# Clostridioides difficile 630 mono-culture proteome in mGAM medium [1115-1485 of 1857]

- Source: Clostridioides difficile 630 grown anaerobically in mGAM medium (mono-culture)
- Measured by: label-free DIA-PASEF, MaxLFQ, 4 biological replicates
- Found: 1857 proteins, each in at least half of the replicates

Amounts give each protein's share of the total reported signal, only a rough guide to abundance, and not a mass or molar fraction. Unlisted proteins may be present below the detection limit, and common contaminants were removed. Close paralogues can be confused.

- xseB (Exodeoxyribonuclease 7 small subunit); 100 ppm
- CD630_00550 (tRNA/rRNA methyltransferase, TrmH family, group3); 100 ppm
- CD630_03100 (Uncharacterized protein); 100 ppm
- CD630_09100 (Phage protein); 100 ppm
- fliH (Flagellar assembly protein FliH); 100 ppm
- CD630_16530 (Lipoprotein); 100 ppm
- CD630_28460 (DUF4004 family protein); 100 ppm
- mgsA (Methylglyoxal synthase); 100 ppm
- CD630_36100 (Glyoxalase); 100 ppm
- mutL (DNA mismatch repair protein MutL); 100 ppm
- map2 (Methionine aminopeptidase); 100 ppm
- CD630_35270 (ABC-type quaternary amine transporter); 100 ppm
- hemC (Porphobilinogen deaminase); 100 ppm
- CD630_08380 (DNA-binding protein); 100 ppm
- dxr (1-deoxy-D-xylulose 5-phosphate reductoisomerase); 100 ppm
- hemZ (Coproporphyrinogen III oxidase); 100 ppm
- CD630_07210 (Methylene-tetrahydrofolate reductase C-terminal-like domain-containing protein); 99 ppm
- infA (Translation initiation factor IF-1); 99 ppm
- CD630_10720 (M18 family aminopeptidase); 98 ppm
- hemE (Uroporphyrinogen decarboxylase (URO-D)); 98 ppm
- CD630_19690 (Oligonucleotide binding regulator); 97 ppm
- acoA (Acetoin dehydrogenase E1 component (TPP-dependent alpha subunit)); 97 ppm
- CD630_35701 (Uncharacterized protein); 97 ppm
- cotG (Spore coat protein-manganese catalase); 97 ppm
- treR (Transcriptional regulator, GntR family); 97 ppm
- CD630_04900 (Sugar-phosphate dehydrogenase); 97 ppm
- cobD (Threonine-phosphate decarboxylase (L-threonine-O-3-phosphate decarboxylase), CobD/CbiB family); 97 ppm
- CD630_04360 (Recombinase Tn1549-like, CTn2-Orf34); 97 ppm
- CD630_09990 (ABC-type transport system,nitrate/sulfonate/taurine extracellular solute-binding protein); 96 ppm
- CD630_17180 (Hydantoinase); 96 ppm
- CD630_32900 (Uncharacterized protein); 96 ppm
- metF (Methylenetetrahydrofolate reductase); 95 ppm
- CD630_27700 (Glycosyl transferase, group 1); 95 ppm
- CD630_33210 (DUF3786 domain-containing protein); 95 ppm
- CD630_25100 (PTS system, glucose-like IIBC component); 94 ppm
- CD630_31530 (Transcriptional regulator, Phage-type); 94 ppm
- CD630_13990 (Muramoyltetrapeptide carboxypeptidase,S66 family); 94 ppm
- gmk (Guanylate kinase); 94 ppm
- CD630_03130 (K/Mg/Cd/Cu/Zn/Na/Ca/Na/H-transporting P-type ATPase); 93 ppm
- CD630_09930 (Acyl-coenzyme A thioesterase THEM4); 93 ppm
- oppD (ABC-type transport system, ATP-binding component); 93 ppm
- CD630_16880 (Stage 0 sporulation protein A homolog); 93 ppm
- tagK (Tagatose-6-phosphate kinase); 93 ppm
- dapF (Diaminopimelate epimerase); 93 ppm
- CD630_21050 (ABC-type transport system, multidrug-family ATP-binding protein); 93 ppm
- cynT (carbonic anhydrase); 93 ppm
- CD630_02260 (Lytic transglycosylase); 93 ppm
- pabA (Para-aminobenzoate/anthranilate synthase glutamine amidotransferase component II); 93 ppm
- CD630_19610 (ABC-type transport system, ATP-binding protein); 93 ppm
- msrAB (Multifunctional fusion protein); 92 ppm
- CD630_23450 (Transcriptional regulator, LysR family); 92 ppm
- flgG (Flagellar basal body rod protein FlgG); 92 ppm
- CD630_26840 (Flavodoxin-related protein); 92 ppm
- rluA (Pseudouridine synthase); 91 ppm
- dapA1 (Dihydrodipicolinate synthase 1); 91 ppm
- recJ (Single-stranded-DNA-specific exonuclease RecJ); 91 ppm
- rbsA (ABC-type transport system, ribose-specific ATP-binding protein); 91 ppm
- CD630_03440 (Beta-lactamase-like protein); 90 ppm
- cbiE (Cobalt-precorrin-6Y C(5)-methyltransferase (Cobalt-precorrin-6 methyltransferase) (Cobalt-precorrin-6Y methylase)); 90 ppm
- CD630_32120 (Methyltransferase domain-containing protein); 90 ppm
- CD630_12760 (Replication-associated recombination protein a rara); 90 ppm
- aroD (3-dehydroquinate dehydratase); 90 ppm
- hpdC (4-hydroxyphenylacetate decarboxylase small subunit); 90 ppm
- cwp9 (Cell wall binding protein cwp9); 89 ppm
- CD630_29720 (Uncharacterized protein); 89 ppm
- flgC (Flagellar basal-body rod protein FlgC); 89 ppm
- uxaA' (N-terminus region of carbohydrate hydrolase, SAF domain); 89 ppm
- miaA (tRNA dimethylallyltransferase); 89 ppm
- vanR (Stage 0 sporulation protein A homolog); 89 ppm
- CD630_13200 (Peptidase, M16 family); 89 ppm
- mtlA (PTS system mannitol-specific EIICB component); 88 ppm
- cbiD (Cobalt-precorrin-5B C(1)-methyltransferase); 88 ppm
- recX (Regulatory protein RecX); 88 ppm
- addA (ATP-dependent helicase/nuclease subunit A); 88 ppm
- CD630_01590 (Enzyme, glyoxalase family); 87 ppm
- CD630_33480 (MBL fold metallo-hydrolase); 87 ppm
- acd (Acd); 87 ppm
- CD630_31563 (DUF3791 domain-containing protein); 87 ppm
- mrdB (Rod shape-determining protein MrdB); 87 ppm
- CD630_28150 (L-2-amino-thiazoline-4-carboxylic acid hydrolase); 86 ppm
- tcdA (Toxin A); 86 ppm
- CD630_26410 (Sporulation protein); 86 ppm
- CD630_07520 (ABC-type transport system, aminoacid-family ATP-binding protein); 86 ppm
- CD630_01110 (Exported protein); 86 ppm
- CD630_02740 (Iron-containing alcohol dehydrogenase); 86 ppm
- CD630_00460 (Lipoate-protein ligase); 86 ppm
- CD630_14360 (Hydrolase); 86 ppm
- rsmB (16S rRNA (cytosine(967)-C(5))-methyltransferase); 86 ppm
- CD630_21530 (Iron-only hydrogenase system regulator); 85 ppm
- srlEb (PTS system, sorbitol-specific IIB C-terminal component (Glucitol)); 85 ppm
- CD630_28170 (ABC-type transport system, multidrug-family ATP-binding/permease protein); 85 ppm
- CD630_27030 (Pentapeptide repeat-containing protein); 85 ppm
- CD630_07470 (Lipoprotein); 85 ppm
- CD630_22200 (Cyclic nucleotides-binding protein); 85 ppm
- moeA (Molybdopterin molybdenumtransferase); 85 ppm
- CD630_30540 (Stage 0 sporulation protein A homolog); 85 ppm
- CD630_13600 (Transcriptional regulator, Phage-type); 85 ppm
- CD630_29260 (Phage protein); 84 ppm
- CD630_23960 (Flavin reductase like domain-containing protein); 84 ppm
- ggt (Glutathione hydrolase proenzyme); 84 ppm
- CD630_21250 (Acetyltransferase); 84 ppm
- dapB2 (4-hydroxy-tetrahydrodipicolinate reductase); 84 ppm
- CD630_30720 (DUF523 domain-containing protein); 84 ppm
- CD630_21070 (Xanthine/uracil/thiamine/ascorbate permease family protein); 84 ppm
- folK (2-amino-4-hydroxy-6-hydroxymethyldihydropteridine diphosphokinase); 84 ppm
- CD630_10050 (NAD-dependent malic enzyme); 83 ppm
- CD630_02670 (Flagellar protein); 83 ppm
- CD630_28320 (Cation efflux protein); 83 ppm
- CD630_28330 (P-type Ca(2+) transporter); 82 ppm
- dnaQ (DNA polymerase III, epsilon subunit); 82 ppm
- CD630_15760 (Esterase, SGNH hydrolase-type); 82 ppm
- tagABC (PTS system, tagatose-specific IIABC component); 82 ppm
- pflA (Pyruvate formate-lyase-activating enzyme); 82 ppm
- CD630_10790 (Transcriptional regulator, LysR family); 82 ppm
- recN (DNA repair protein RecN); 82 ppm
- CD630_12490 (Radical SAM-superfamily protein); 82 ppm
- cheA (Chemotaxis protein CheA); 82 ppm
- ruvB (Holliday junction branch migration complex subunit RuvB); 82 ppm
- CD630_07840 (N-acetylmuramoyl-L-alanine amidase); 82 ppm
- aroB (3-dehydroquinate synthase); 82 ppm
- CD630_17740 (ABC-type transport system, aminoacid-family extracellular solute-binding protein); 82 ppm
- cprR (Stage 0 sporulation protein A homolog); 81 ppm
- CD630_21620 (GCN5-related N-acetyltransferase-like protein); 81 ppm
- CD630_07050 (Hydrolase, NUDIX family); 81 ppm
- glnA (glutamine synthetase); 81 ppm
- CD630_27480 (Acyltransferase); 81 ppm
- pdp (Pyrimidine-nucleoside phosphorylase); 81 ppm
- CD630_25710 (Stage 0 sporulation protein A homolog); 81 ppm
- CD630_13350 (Transcriptional regulator, MarR family); 81 ppm
- CD630_20490 (rRNA methylase); 81 ppm
- CD630_19630 (Methyltransferase); 81 ppm
- CD630_27970 (Calcium-binding adhesion protein); 81 ppm
- CD630_10860 (Peptidase, M20D family); 80 ppm
- CD630_24830 (FAD:protein FMN transferase); 80 ppm
- hrcA (Heat-inducible transcription repressor HrcA); 80 ppm
- tsaD (tRNA N6-adenosine threonylcarbamoyltransferase); 80 ppm
- CD630_21150 (Copper-exporting P-type ATPase); 80 ppm
- lipM (Octanoyltransferase LipM); 80 ppm
- CD630_08090 (DUF4116 domain-containing protein); 80 ppm
- CD630_08680 (Dna binding domain, excisionase family); 80 ppm
- CD630_14250 (Magnesium transporter); 80 ppm
- nnrD (Bifunctional NAD(P)H-hydrate repair enzyme); 79 ppm
- CD630_18130 (DUF1653 domain-containing protein); 79 ppm
- CD630_26630 (Signaling protein); 79 ppm
- CD630_14560 (SAM-dependent methyltransferase); 79 ppm
- ilvD (Dihydroxy-acid dehydratase); 79 ppm
- rpe (Ribulose-phosphate 3-epimerase); 79 ppm
- CD630_02900 (L-2-amino-thiazoline-4-carboxylic acid hydrolase); 79 ppm
- CD630_24540 (Type I-B CRISPR-associated protein Cas8b1/Cst1); 78 ppm
- ldh (L-lactate dehydrogenase); 78 ppm
- CD630_17150 (Molybdenum cofactor sulfurase); 78 ppm
- CD630_15100 (LUD domain-containing protein); 78 ppm
- aldH (Aldehyde dehydrogenase); 78 ppm
- sbcD (Nuclease SbcCD subunit D); 78 ppm
- ribC (Riboflavin biosynthesis protein); 78 ppm
- CD630_21330 (Uncharacterized protein); 77 ppm
- CD630_15610 (Xanthine dehydrogenase accessory factor); 77 ppm
- CD630_05210 (Stage 0 sporulation protein A homolog); 77 ppm
- CD630_32690 (Oligopeptidase F); 77 ppm
- CD630_32200 (Methyltransferase); 77 ppm
- fliI (ATP synthase subunit beta FliI); 77 ppm
- CD630_05530 (RNA methyltransferase); 77 ppm
- CD630_36040 (Nad dependent epimerase/dehydratase family protein); 76 ppm
- cwp8 (Cell wall binding protein cwp8); 76 ppm
- nth (Endonuclease III); 76 ppm
- CD630_07560 (Nitroreductase); 76 ppm
- CD630_34770 (dCMP deaminase); 76 ppm
- CD630_17340 (Vitamin B12 dependent methionine synthase, activation domain); 76 ppm
- CD630_27240 (Polysaccharide deacetylase); 75 ppm
- CD630_27370 (Nitrilase/cyanide hydratase and apolipoprotein N-acyltransferase); 75 ppm
- bglA2 (6-phospho-beta-glucosidase, bglA2); 75 ppm
- CD630_36140 (DUF488 domain-containing protein); 75 ppm
- CD630_05470 (Transcriptional regulator, beta-lactams repressor); 75 ppm
- CD630_28470 (Polymer-forming cytoskeletal); 75 ppm
- CD630_21730 (Peptidase, M20D family); 75 ppm
- CD630_18660 (Conjugative transposon protein tn1549-like, CTn5-Orf25); 75 ppm
- CD630_10690 (Histidinol-phosphatase); 75 ppm
- sip2 (Signal peptidase I); 74 ppm
- CD630_11730 (FAD-linked oxidase); 74 ppm
- CD630_10020 (Cys-tRNA(Pro)/Cys-tRNA(Cys) deacylase); 74 ppm
- CD630_26490 (Division initiation protein); 74 ppm
- CD630_31880 (Uncharacterized protein); 74 ppm
- nadB (L-aspartate oxidase); 73 ppm
- CD630_29500 (Transcriptional regulator, HTH-type); 73 ppm
- CD630_20240 (ABC-type transport system, multidrug-family ATP-binding protein); 73 ppm
- recR (Recombination protein RecR); 73 ppm
- CD630_18100 (Transcriptional regulator, beta-lactams repressor); 73 ppm
- rbsR (Transcriptional regulator, LacI family); 73 ppm
- aroF1 (3-deoxy-D-arabino-heptulosonate 7-phosphate synthase); 73 ppm
- CD630_29360 (Phage protein); 73 ppm
- uxaA (D-galactate dehydratase/Altronate hydrolase); 73 ppm
- CD630_27640 (Hydrolase, HAD superfamily, IIB subfamily); 73 ppm
- thiE (Thiamine-phosphate synthase); 73 ppm
- CD630_21140 (Stage 0 sporulation protein A homolog); 73 ppm
- truA1 (tRNA pseudouridine synthase A); 73 ppm
- CD630_17830 (histidine kinase); 73 ppm
- CD630_30050 (Transcriptional regulator, IclR family); 73 ppm
- CD630_09980 (Iron-sulfur protein); 72 ppm
- CD630_16740 (NADPH-dependent FMN reductase); 72 ppm
- CD630_31860 (Transcriptional regulator, sigma-54-dependent); 72 ppm
- pyrB (Aspartate carbamoyltransferase catalytic subunit); 72 ppm
- CD630_26120 (Amino acid permease); 72 ppm
- ogt2 (methylated-DNA--[protein]-cysteine S-methyltransferase); 72 ppm
- CD630_32330 (Sigma-54 interacting protein); 72 ppm
- CD630_15070 (Thioredoxin); 72 ppm
- CD630_08310 (ATP-dependent RNA helicase); 71 ppm
- CD630_15890 (ABC-type transport system, sugar-family extracellular solute-binding protein); 71 ppm
- aroF (Phospho-2-dehydro-3-deoxyheptonate aldolase); 71 ppm
- CD630_05230 (Transcriptional regulator); 71 ppm
- CD630_08180 (6-phospho-beta-glucosidase); 71 ppm
- CD630_21290 (Zinc metalloprotease); 71 ppm
- CD630_26600 (Peptidase, M16 family); 71 ppm
- thiN (Thiamine diphosphokinase); 71 ppm
- CD630_10500 (ABC-type transport system, multidrug-family ATP-binding protein); 71 ppm
- rluB (Pseudouridine synthase); 71 ppm
- CD630_34050 (Iron-only hydrogenase,electron-transferring subunit HymA-like); 71 ppm
- CD630_10070 (Putative zinc ribbon domain-containing protein); 70 ppm
- CD630_02060 (PTS system, fructose-like IIA component); 70 ppm
- licC (CTP:phosphocholine cytidylyltransferase); 70 ppm
- CD630_27110 (Transcriptional regulator, LysR family); 70 ppm
- CD630_20170 (Transcriptional regulator, HTH-type); 70 ppm
- CD630_16860 (Transcriptional regulator, repressor-like); 70 ppm
- trmB (tRNA (guanine-N(7)-)-methyltransferase); 69 ppm
- trmR (tRNA 5-hydroxyuridine methyltransferase); 69 ppm
- scrR (Transcriptional regulator, LacI family); 69 ppm
- CD630_33110 (DUF3783 domain-containing protein); 69 ppm
- CD630_28110 (Hydroxyacid dehydrogenase); 69 ppm
- bglF4 (PTS system, beta-glucoside-specific IIABC component, bglF4); 69 ppm
- CD630_31830 (Peptidase, M20 family); 69 ppm
- hpdA (4-hydroxyphenylacetate decarboxylase activating enzyme); 69 ppm
- CD630_18670 (Conjugative transposon protein Tn1549-like, CTn5-Orf26); 69 ppm
- cheY (Stage 0 sporulation protein A homolog); 68 ppm
- acnB (Aconitate hydratase (Citrate hydro-lyase)); 68 ppm
- CD630_27770 (Membrane protein); 68 ppm
- gapN (Glyceraldehyde-3-phosphate dehydrogenase (NADP(+)) (GADPH)); 68 ppm
- CD630_01500 (Peptidase, M22 family); 68 ppm
- CD630_20700 (Molybdopterin-guanine dinucleotide biosynthesis protein); 68 ppm
- CD630_30350 (Phenazine biosynthesis protein, phzf family); 68 ppm
- pyrD2 (Dihydroorotate dehydrogenase B (NAD(+)), catalytic subunit); 68 ppm
- bglG3 (Transcription antiterminator, PTS operon regulator, bglG3); 68 ppm
- CD630_15280 (ABC-type transport system, ATP-binding protein); 68 ppm
- CD630_06730 (Methyltransferase); 67 ppm
- CD630_18410 (Two-component sensor histidine kinase); 67 ppm
- CD630_00420 (PTS system, galactitol-specific IIB component); 67 ppm
- aroC (Chorismate synthase); 67 ppm
- CD630_12580 (Ribosome biogenesis GTPase A); 66 ppm
- CD630_25110 (Transcription antiterminator, PTS operon regulator); 66 ppm
- CD630_16410 (TRSP domain C terminus to PRTase_2); 66 ppm
- pepA (Probable cytosol aminopeptidase); 66 ppm
- CD630_02270 (DUF327 family protein); 66 ppm
- CD630_13470 (DUF4097 domain-containing protein); 66 ppm
- spoVD (Stage V sporulation protein D (Sporulation-specific penicillin-binding protein)); 66 ppm
- CD630_05670 (DegV family protein); 66 ppm
- pabB (aminodeoxychorismate synthase); 66 ppm
- rlmH (Ribosomal RNA large subunit methyltransferase H); 66 ppm
- cobC (Cobalamin biosynthesis phosphoglycerate mutase CobC); 66 ppm
- CD630_24490 (Ribosomal RNA small subunit methyltransferase E); 66 ppm
- CD630_34490 (Phosphosugar isomerase putative tagatose-6-phosphate ketose/aldose isomerase AgaS); 66 ppm
- CD630_29810 (CRISPR-associated protein, CXXC-CXXC); 66 ppm
- CD630_26890 (Lipoprotein); 65 ppm
- CD630_32890 (Uncharacterized protein); 65 ppm
- CD630_22480 (VWA containing CoxE family protein); 65 ppm
- CD630_14010 (Isochorismatase); 65 ppm
- CD630_17910 (Uncharacterized protein); 65 ppm
- rnmV (Ribonuclease M5); 65 ppm
- CD630_28900 (Phage protein); 64 ppm
- cwp11 (Cell wall binding protein cwp11); 64 ppm
- mltG (Endolytic murein transglycosylase); 64 ppm
- CD630_13110 (Rna-binding protein); 64 ppm
- pxpA (5-oxoprolinase subunit A); 64 ppm
- mdeA (homocysteine desulfhydrase); 64 ppm
- CD630_05200 (histidine kinase); 64 ppm
- CD630_14860 (Lipoprotein); 64 ppm
- def2 (Peptide deformylase); 63 ppm
- CD630_16020 (PTS system, lactose/cellobiose-family IIB component); 63 ppm
- dacA (Diadenylate cyclase); 63 ppm
- CD630_14190 (Diguanylate kinase signaling protein); 63 ppm
- CD630_16220 (Peptidase propeptide and ypeb domain protein); 62 ppm
- CD630_07120 (Uncharacterized protein); 62 ppm
- ctsR (Transcriptional regulator CtsR); 62 ppm
- CD630_06020 (Plasmid-related protein); 62 ppm
- CD630_23280 (Transcription antiterminator, PTS operon regulator); 62 ppm
- CD630_00560 (Ribonuclease); 62 ppm
- CD630_27650 (Transcriptional regulator, LytR family); 62 ppm
- CD630_14570 (GTP cyclohydrolase 1 type 2 homolog); 62 ppm
- folC (Dihydrofolate synthase/folylpolyglutamate synthase); 61 ppm
- CD630_19580 (4Fe-4S binding protein putative ferredoxin putative dehydrogenase putative reductase); 61 ppm
- CD630_15970 (ATLF-like domain-containing protein); 61 ppm
- CD630_17292 (Uncharacterized protein); 61 ppm
- pgmA (Phosphoglucomutase); 61 ppm
- CD630_13400 (Galactose-1-phosphate uridylyltransferase); 61 ppm
- argH (Argininosuccinate lyase); 61 ppm
- CD630_12990 (Transcriptional regulator, MarR family); 60 ppm
- CD630_16640 (Transcriptional regulator, RmlC-type); 60 ppm
- flgM (Negative regulator of flagellin synthesis); 60 ppm
- CD630_16460 (Peptidase, M19 family); 60 ppm
- CD630_29270 (Transcriptional regulator, Phage-type); 60 ppm
- CD630_07480 (Diguanylate kinase signaling protein); 60 ppm
- CD630_07440 (MotA/TolQ/ExbB proton channel); 60 ppm
- CD630_28180 (ABC-type transport system, multidrug-family ATP-binding/permease protein); 60 ppm
- CD630_16750 (Transcriptional regulator, hxlR family); 60 ppm
- CD630_30400 (DUF4116 domain-containing protein); 60 ppm
- CD630_10700 (Aminotransferase); 60 ppm
- CD630_20950 (Cell division GTPase); 59 ppm
- CD630_21361 (PASTA domain-containing protein); 59 ppm
- CD630_23930 (Penicillin-binding protein 1A); 59 ppm
- CD630_08760 (ABC-type transport system, sugar-family extracellular solute-binding protein); 59 ppm
- CD630_29970 (ABC-type transport system, iron-family ATP-binding protein); 59 ppm
- hemN (Heme chaperone HemW); 59 ppm
- xynA (PTS system, xyloside-specific IIA component); 59 ppm
- CD630_07310 (Radical SAM superfamily protein); 59 ppm
- CD630_13190 (Polysaccharide deacetylase); 59 ppm
- rnc (Ribonuclease 3); 59 ppm
- CD630_35830 (Transcriptional regulator, MerR family); 59 ppm
- CD630_10380 (DNA 3'-5' helicase); 58 ppm
- CD630_09050 (Phage protein); 58 ppm
- CD630_35220 (Transmembrane protein); 58 ppm
- CD630_13780 (Transcriptional regulator, Phage-type); 58 ppm
- fliS1 (Flagellar secretion chaperone FliS); 58 ppm
- CD630_05950 (Nuclease, ParB-like); 58 ppm
- CD630_22850 (Transcriptional regulator, GntR family); 58 ppm
- disA (DNA integrity scanning protein DisA); 58 ppm
- CD630_08200 (Stage 0 sporulation protein A homolog); 58 ppm
- CD630_07450 (OmpA/MotB proton channel); 58 ppm
- pdcA (Diguanylate kinase signaling protein); 58 ppm
- CD630_26750 (Transcriptional regulator, LysR family); 58 ppm
- CD630_19780 (ABC-type transport system, ATP-binding protein); 57 ppm
- CD630_04760 (DUF2007 domain-containing protein); 57 ppm
- fbp (Fructose-1,6-bisphosphatase class 3); 57 ppm
- treA (Trehalose-6-phosphate hydrolase); 57 ppm
- atpI (V-type sodium ATP synthase subunit I); 57 ppm
- CD630_16520 (Tellurium resistance protein); 57 ppm
- CD630_23600 (Alkylmercury lyase); 57 ppm
- pyrR (Bifunctional protein PyrR); 56 ppm
- CD630_18600 (Conjugative transposon protein DUF1016 family, Tn1549-like, CTn5-Orf18); 56 ppm
- CD630_22720 (Tyrosine specific protein phosphatases domain-containing protein); 56 ppm
- CD630_11700 (Uncharacterized protein); 56 ppm
- CD630_12110 (Acetyltransferase CD1211); 56 ppm
- stp (Phosphatase, 2C family); 56 ppm
- CD630_11230 (Phosphoesterase); 56 ppm
- CD630_27570 (Phospholipase); 56 ppm
- CD630_23830 (Transcriptional regulator, sigma-54-dependent); 56 ppm
- CD630_30440 (Transcriptional regulator, RpiR family); 55 ppm
- cwp21 (Cell surface peptidase, M4 family-cwp20); 55 ppm
- CD630_35120 (Type IV pilus transporter system,ATP-binding); 55 ppm
- CD630_06370 (Acetyltransferase); 55 ppm
- folE (GTP cyclohydrolase 1); 55 ppm
- panB (3-methyl-2-oxobutanoate hydroxymethyltransferase); 55 ppm
- CD630_04740 (Iron-sulfur protein); 55 ppm
- CD630_13460 (DUF1700 domain-containing protein); 54 ppm
- nrdF (Ribonucleoside-diphosphate reductase subunit beta); 54 ppm
- CD630_34310 (Cobalamin biosynthesis L-threonine PduX-like kinase); 54 ppm
- CD630_26380 (Stage 0 sporulation protein A homolog); 54 ppm
- spoIIE (Stage II sporulation protein); 54 ppm
- CD630_11560 (Transglutaminase-like domain-containing protein); 54 ppm
- whiA (Probable cell division protein WhiA); 54 ppm
- CD630_26010 (Stage 0 sporulation protein A homolog); 54 ppm
- CD630_07800 (DUF1177 domain-containing protein); 53 ppm
- CD630_29650 (Signaling protein); 53 ppm
- exoA (Exodeoxyribonuclease); 53 ppm
- hom1 (Homoserine dehydrogenase); 53 ppm
- CD630_11430 (dTTP/UTP pyrophosphatase); 53 ppm
- add (Adenosine deaminase); 53 ppm
- CD630_00300 (Membrane protein); 52 ppm
- CD630_15830 (AB hydrolase-1 domain-containing protein); 52 ppm
- CD630_24770 (Phosphatidylglycerol lysyltransferase C-terminal domain-containing protein); 52 ppm
- CD630_24300 (Glycerol operon regulatory protein); 52 ppm
- CD630_12170 (Glucosyl-3-phosphoglycerate synthase); 52 ppm
- CD630_17810 (Lipoprotein); 52 ppm
- CD630_11260 (Transcriptional regulator, AraC family); 52 ppm
- CD630_09390 (Phage protein); 52 ppm